# SCO6457 – Beta-galactosidase in Streptomyces coelicolor

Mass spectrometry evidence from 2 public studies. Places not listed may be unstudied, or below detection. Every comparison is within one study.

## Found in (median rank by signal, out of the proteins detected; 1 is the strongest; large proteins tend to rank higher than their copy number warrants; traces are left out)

cultured cells	#1000 of 2000 (2 studies, 870 to 1200)

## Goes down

Streptomyces coelicolor colonies grown on SFM agar | strain 2H1A vs wild type | 2.2× (n=3)
Streptomyces coelicolor colonies grown on SFM agar | strain 9H1A vs wild type | 4× (n=3)